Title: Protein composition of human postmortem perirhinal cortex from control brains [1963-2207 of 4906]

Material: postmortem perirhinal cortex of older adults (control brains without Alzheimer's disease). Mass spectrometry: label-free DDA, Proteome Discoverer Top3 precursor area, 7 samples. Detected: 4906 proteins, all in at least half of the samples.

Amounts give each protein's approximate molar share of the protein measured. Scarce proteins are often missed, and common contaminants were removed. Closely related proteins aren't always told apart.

MAST1 (Microtubule-associated serine/threonine-protein kinase 1)	52 ppm
CNBP (CCHC-type zinc finger nucleic acid binding protein)	52 ppm
SART3 (Spliceosome associated factor 3, U4/U6 recycling protein)	52 ppm
BPGM (Bisphosphoglycerate mutase)	51 ppm
SPART (Spartin)	51 ppm
DYNC1LI2 (Cytoplasmic dynein 1 light intermediate chain 2)	51 ppm
SLC16A2 (Monocarboxylate transporter 8)	51 ppm
DNAJC13 (DnaJ homolog subfamily C member 13)	51 ppm
UCHL5 (Ubiquitin carboxyl-terminal hydrolase isozyme L5)	51 ppm
CCAR2 (Cell cycle and apoptosis regulator protein 2)	51 ppm
EXOC7 (Exocyst complex component 7)	51 ppm
TTC9C (Tetratricopeptide repeat protein 9C)	51 ppm
MTX3 (Metaxin-3)	51 ppm
RPL17 (Large ribosomal subunit protein uL22)	51 ppm
SYNCRIP (Heterogeneous nuclear ribonucleoprotein Q)	51 ppm
ITGB4 (Integrin beta-4)	51 ppm
SDR39U1 (Epimerase family protein SDR39U1)	51 ppm
DDX1 (ATP-dependent RNA helicase DDX1)	51 ppm
WIPF2 (WAS/WASL-interacting protein family member 2)	51 ppm
EXOC5 (Exocyst complex component 5)	51 ppm
CPPED1 (Serine/threonine-protein phosphatase CPPED1)	51 ppm
PRDX5 (Peroxiredoxin-5, mitochondrial)	51 ppm
ETFA (Electron transfer flavoprotein subunit alpha, mitochondrial)	50 ppm
SMAP2 (Stromal membrane-associated protein 2)	50 ppm
AP3M2 (AP-3 complex subunit mu-2)	50 ppm
TNKS1BP1 (182 kDa tankyrase-1-binding protein)	50 ppm
LRRFIP1 (Leucine-rich repeat flightless-interacting protein 1)	50 ppm
ASPSCR1 (Tether containing UBX domain for GLUT4)	50 ppm
CHDH (Choline dehydrogenase, mitochondrial)	50 ppm
SLC27A1 (Long-chain fatty acid transport protein 1)	50 ppm
H1-10 (Histone H1.10)	50 ppm
UBE2K (Ubiquitin-conjugating enzyme E2 K)	50 ppm
H2AC4 (Histone H2A type 1-B/E)	50 ppm
SIK3 (Serine/threonine-protein kinase SIK3)	50 ppm
DDX6 (Probable ATP-dependent RNA helicase DDX6)	50 ppm
CAPN5 (Calpain-5)	50 ppm
SRPK2 (SRSF protein kinase 2)	50 ppm
PPP1R9A (Neurabin-1)	50 ppm
AGFG1 (Arf-GAP domain and FG repeat-containing protein 1)	50 ppm
CLPTM1 (Putative lipid scramblase CLPTM1)	50 ppm
RIMBP2 (RIMS-binding protein 2)	50 ppm
GDE1 (Glycerophosphodiester phosphodiesterase 1)	50 ppm
RNPEP (Aminopeptidase B)	50 ppm
NAP1L1 (Nucleosome assembly protein 1-like 1)	50 ppm
TMEM245 (Transmembrane protein 245)	50 ppm
PSMD4 (26S proteasome non-ATPase regulatory subunit 4)	50 ppm
PSMC4 (26S proteasome regulatory subunit 6B)	49 ppm
KATNAL1 (Katanin p60 ATPase-containing subunit A-like 1)	49 ppm
NCALD (Neurocalcin-delta)	49 ppm
DIABLO (Diablo IAP-binding mitochondrial protein)	49 ppm
KCTD8 (BTB/POZ domain-containing protein KCTD8)	49 ppm
LZIC (Protein LZIC)	49 ppm
BMPR2 (Bone morphogenetic protein receptor type-2)	49 ppm
ACSF3 (Malonate--CoA ligase ACSF3, mitochondrial)	49 ppm
CLCN6 (H(+)/Cl(-) exchange transporter 6)	49 ppm
RPL36A (Large ribosomal subunit protein eL42)	49 ppm
ATXN10 (Ataxin-10)	49 ppm
EIF3I (Eukaryotic translation initiation factor 3 subunit I)	49 ppm
PAIP1 (Polyadenylate-binding protein-interacting protein 1)	49 ppm
GYG1 (Glycogenin-1)	49 ppm
DUT (Deoxyuridine 5'-triphosphate nucleotidohydrolase, mitochondrial)	49 ppm
UBL4A (Ubiquitin-like protein 4A)	49 ppm
PNPLA8 (Calcium-independent phospholipase A2-gamma)	49 ppm
SEC23A (Protein transport protein Sec23A)	49 ppm
NUMB (Protein numb homolog)	49 ppm
EMC2 (ER membrane protein complex subunit 2)	49 ppm
RAB3C (Ras-related protein Rab-3C)	49 ppm
MYO1C (Unconventional myosin-Ic)	49 ppm
ADAM10 (Disintegrin and metalloproteinase domain-containing protein 10)	49 ppm
LMBRD2 (G-protein coupled receptor-associated protein LMBRD2)	49 ppm
OTUD6B (Deubiquitinase OTUD6B)	49 ppm
GATM (Glycine amidinotransferase, mitochondrial)	48 ppm
LGALS3BP (Galectin-3-binding protein)	48 ppm
ARGLU1 (Arginine and glutamate-rich protein 1)	48 ppm
STXBP5L (Syntaxin-binding protein 5-like)	48 ppm
PMM1 (Phosphomannomutase 1)	48 ppm
SUGP2 (SURP and G-patch domain-containing protein 2)	48 ppm
CUL2 (Cullin-2)	48 ppm
PYCR3 (Pyrroline-5-carboxylate reductase 3)	48 ppm
LAMA2 (Laminin subunit alpha-2)	48 ppm
CYLD (Ubiquitin carboxyl-terminal hydrolase CYLD)	48 ppm
MAST3 (Microtubule-associated serine/threonine-protein kinase 3)	48 ppm
DIP2C (Disco-interacting protein 2 homolog C)	48 ppm
DARS2 (Aspartate--tRNA ligase, mitochondrial)	48 ppm
NAA15 (N-alpha-acetyltransferase 15, NatA auxiliary subunit)	48 ppm
SGTA (Small glutamine-rich tetratricopeptide repeat-containing protein alpha)	48 ppm
CPNE5 (Copine-5)	48 ppm
PRPSAP1 (Phosphoribosyl pyrophosphate synthase-associated protein 1)	48 ppm
DNPEP (Aspartyl aminopeptidase)	48 ppm
LSM3 (U6 snRNA-associated Sm-like protein LSm3)	48 ppm
KIF3B (Kinesin-like protein KIF3B)	47 ppm
KPNA3 (Importin subunit alpha-4)	47 ppm
EIF4A1 (Eukaryotic initiation factor 4A-I)	47 ppm
YLPM1 (YLP motif-containing protein 1)	47 ppm
LRRC8A (Volume-regulated anion channel subunit LRRC8A)	47 ppm
CALB2 (Calretinin)	47 ppm
LZTS1 (Leucine zipper putative tumor suppressor 1)	47 ppm
NUDT21 (Cleavage and polyadenylation specificity factor subunit 5)	47 ppm
GGA1 (ADP-ribosylation factor-binding protein GGA1)	47 ppm
STAT1 (Signal transducer and activator of transcription 1-alpha/beta)	47 ppm
ILVBL (2-hydroxyacyl-CoA lyase 2)	47 ppm
MRPS26 (Small ribosomal subunit protein mS26)	47 ppm
TXNRD2 (Thioredoxin reductase 2, mitochondrial)	47 ppm
USP8 (Ubiquitin carboxyl-terminal hydrolase 8)	47 ppm
SEC24C (Protein transport protein Sec24C)	47 ppm
FAM171A1 (Protein FAM171A1)	47 ppm
SORT1 (Sortilin)	47 ppm
FRRS1L (DOMON domain-containing protein FRRS1L)	47 ppm
PCYOX1L (Prenylcysteine oxidase 1-like)	47 ppm
ARF5 (ADP-ribosylation factor 5)	47 ppm
SNAP29 (Synaptosomal-associated protein 29)	47 ppm
EIF3K (Eukaryotic translation initiation factor 3 subunit K)	47 ppm
MAPK10 (Mitogen-activated protein kinase 10)	46 ppm
IBA57 (Iron-sulfur cluster assembly factor IBA57, mitochondrial)	46 ppm
CLVS1 (Clavesin-1)	46 ppm
ADAM22 (Disintegrin and metalloproteinase domain-containing protein 22)	46 ppm
TESC (Calcineurin B homologous protein 3)	46 ppm
SPG7 (Mitochondrial inner membrane m-AAA protease component paraplegin)	46 ppm
KIF21B (Kinesin-like protein KIF21B)	46 ppm
FAM131B (Protein FAM131B)	46 ppm
PCDH7 (Protocadherin-7)	46 ppm
TNPO2 (Transportin-2)	46 ppm
ATP1A4 (Sodium/potassium-transporting ATPase subunit alpha-4)	46 ppm
RAB4A (Ras-related protein Rab-4A)	46 ppm
CNTFR (Ciliary neurotrophic factor receptor subunit alpha)	46 ppm
SGSM2 (Small G protein signaling modulator 2)	46 ppm
RABEP2 (Rab GTPase-binding effector protein 2)	46 ppm
PRELP (Prolargin)	46 ppm
SLC2A13 (Proton myo-inositol cotransporter)	46 ppm
OPLAH (5-oxoprolinase)	46 ppm
SIRT3 (NAD-dependent protein deacetylase sirtuin-3, mitochondrial)	46 ppm
CACNB4 (Voltage-dependent L-type calcium channel subunit beta-4)	46 ppm
ELMO2 (Engulfment and cell motility protein 2)	46 ppm
ACYP1 (Acylphosphatase-1)	46 ppm
MACROH2A2 (Core histone macro-H2A.2)	46 ppm
SRSF10 (Serine/arginine-rich splicing factor 10)	46 ppm
CLUH (Clustered mitochondria protein homolog)	46 ppm
HNRNPH1 (Heterogeneous nuclear ribonucleoprotein H)	46 ppm
RPL10A (Large ribosomal subunit protein uL1)	46 ppm
CPNE7 (Copine-7)	46 ppm
CADPS2 (Calcium-dependent secretion activator 2)	45 ppm
CLINT1 (Clathrin interactor 1)	45 ppm
RAB4B (Ras-related protein Rab-4B)	45 ppm
AKAP5 (A-kinase anchor protein 5)	45 ppm
MTFR1L (Mitochondrial fission regulator 1-like)	45 ppm
TMEM43 (Transmembrane protein 43)	45 ppm
DDRGK1 (DDRGK domain-containing protein 1)	45 ppm
SH2D5 (SH2 domain-containing protein 5)	45 ppm
KCNMA1 (Calcium-activated potassium channel subunit alpha-1)	45 ppm
VAMP1 (Vesicle-associated membrane protein 1)	45 ppm
NQO2 (Ribosyldihydronicotinamide dehydrogenase [quinone])	45 ppm
CHMP1A (Charged multivesicular body protein 1a)	45 ppm
GCA (Grancalcin)	45 ppm
GET4 (Golgi to ER traffic protein 4 homolog)	45 ppm
UROD (Uroporphyrinogen decarboxylase)	45 ppm
VTA1 (Vacuolar protein sorting-associated protein VTA1 homolog)	45 ppm
TMX3 (Protein disulfide-isomerase TMX3)	45 ppm
SQSTM1 (Sequestosome-1)	45 ppm
TRA2A (Transformer-2 protein homolog alpha)	45 ppm
RIMS2 (Regulating synaptic membrane exocytosis protein 2)	45 ppm
ACTN1 (Alpha-actinin-1)	45 ppm
BAG3 (BAG family molecular chaperone regulator 3)	45 ppm
STX6 (Syntaxin-6)	44 ppm
SPRYD4 (SPRY domain-containing protein 4)	44 ppm
SCRN2 (Secernin-2)	44 ppm
SGPL1 (Sphingosine-1-phosphate lyase 1)	44 ppm
SLC25A1 (Tricarboxylate transport protein, mitochondrial)	44 ppm
MVD (Diphosphomevalonate decarboxylase)	44 ppm
REEP1 (Receptor expression-enhancing protein 1)	44 ppm
CHM (Rab proteins geranylgeranyltransferase component A 1)	44 ppm
TRAPPC10 (Trafficking protein particle complex subunit 10)	44 ppm
OGFR (Opioid growth factor receptor)	44 ppm
SCD5 (Stearoyl-CoA desaturase 5)	44 ppm
VWA5A (von Willebrand factor A domain-containing protein 5A)	44 ppm
NDRG4 (Protein NDRG4)	44 ppm
SWAP70 (Switch-associated protein 70)	44 ppm
GIGYF2 (GRB10-interacting GYF protein 2)	44 ppm
SNX17 (Sorting nexin-17)	44 ppm
RGS7BP (Regulator of G-protein signaling 7-binding protein)	44 ppm
GPRC5B (G-protein coupled receptor family C group 5 member B)	44 ppm
DCTN6 (Dynactin subunit 6)	44 ppm
CRBN (Protein cereblon)	44 ppm
QPRT (Nicotinate-nucleotide pyrophosphorylase [carboxylating])	44 ppm
RANGAP1 (Ran GTPase-activating protein 1)	44 ppm
ABCD3 (ATP-binding cassette sub-family D member 3)	44 ppm
LGI1 (Leucine-rich glioma-inactivated protein 1)	44 ppm
ENOPH1 (Enolase-phosphatase E1)	44 ppm
MGST1 (Microsomal glutathione S-transferase 1)	44 ppm
FIS1 (Mitochondrial fission 1 protein)	44 ppm
SAR1A (Small COPII coat GTPase SAR1A)	44 ppm
HECW2 (E3 ubiquitin-protein ligase HECW2)	43 ppm
AK2 (Adenylate kinase 2, mitochondrial)	43 ppm
RAB23 (Ras-related protein Rab-23)	43 ppm
NUDT5 (ADP-sugar pyrophosphatase)	43 ppm
FAM241B (Protein FAM241B)	43 ppm
WIPF3 (WAS/WASL-interacting protein family member 3)	43 ppm
GCN1 (Stalled ribosome sensor GCN1)	43 ppm
HOPX (Homeodomain-only protein)	43 ppm
CMPK2 (UMP-CMP kinase 2, mitochondrial)	43 ppm
NQO1 (NAD(P)H dehydrogenase [quinone] 1)	43 ppm
ATG16L1 (Autophagy-related protein 16-1)	43 ppm
DLGAP4 (Disks large-associated protein 4)	43 ppm
UBQLN1 (Ubiquilin-1)	43 ppm
FAM98A (Protein FAM98A)	43 ppm
MMAB (Corrinoid adenosyltransferase MMAB)	43 ppm
NT5C (5'(3')-deoxyribonucleotidase, cytosolic type)	43 ppm
VPS13A (Intermembrane lipid transfer protein VPS13A)	43 ppm
STRN3 (Striatin-3)	43 ppm
KPNA6 (Importin subunit alpha-7)	43 ppm
FLII (Protein flightless-1 homolog)	43 ppm
PLEKHA6 (Pleckstrin homology domain-containing family A member 6)	43 ppm
ILK (Scaffold protein ILK)	43 ppm
C6orf136 (Uncharacterized protein C6orf136)	43 ppm
GABRB1 (Gamma-aminobutyric acid receptor subunit beta-1)	43 ppm
EIF2B5 (Translation initiation factor eIF2B subunit epsilon)	43 ppm
FXR1 (RNA-binding protein FXR1)	42 ppm
KNDC1 (Kinase non-catalytic C-lobe domain-containing protein 1)	42 ppm
C1QB (Complement C1q subcomponent subunit B)	42 ppm
LYRM4 (LYR motif-containing protein 4)	42 ppm
IGHG3 (Immunoglobulin heavy constant gamma 3)	42 ppm
M6PR (Cation-dependent mannose-6-phosphate receptor)	42 ppm
TSPAN3 (Tetraspanin-3)	42 ppm
COQ8A (Atypical kinase COQ8A, mitochondrial)	42 ppm
NRBP2 (Nuclear receptor-binding protein 2)	42 ppm
CHID1 (Chitinase domain-containing protein 1)	42 ppm
TIPRL (TIP41-like protein)	42 ppm
REEP2 (Receptor expression-enhancing protein 2)	42 ppm
EDIL3 (EGF-like repeat and discoidin I-like domain-containing protein 3)	42 ppm
YARS1 (Tyrosine--tRNA ligase, cytoplasmic)	42 ppm
RDH11 (Retinol dehydrogenase 11)	42 ppm
GSTZ1 (Maleylacetoacetate isomerase)	42 ppm
LPCAT1 (Lysophosphatidylcholine acyltransferase 1)	42 ppm
OXSR1 (Serine/threonine-protein kinase OSR1)	42 ppm
SNRPD2 (Small nuclear ribonucleoprotein Sm D2)	42 ppm
BBOX1 (Gamma-butyrobetaine dioxygenase)	42 ppm
C2CD2 (C2 domain-containing protein 2)	42 ppm
EVI5L (EVI5-like protein)	42 ppm
PRXL2B (Prostamide/prostaglandin F synthase)	42 ppm
FNTA (Protein farnesyltransferase/geranylgeranyltransferase type-1 subunit alpha)	42 ppm
PLXNC1 (Plexin-C1)	42 ppm
SYT7 (Synaptotagmin-7)	42 ppm
NUDT2 (Bis(5'-nucleosyl)-tetraphosphatase [asymmetrical])	42 ppm
KPNA1 (Importin subunit alpha-5)	42 ppm
ELMO1 (Engulfment and cell motility protein 1)	42 ppm
MOGS (Mannosyl-oligosaccharide glucosidase)	42 ppm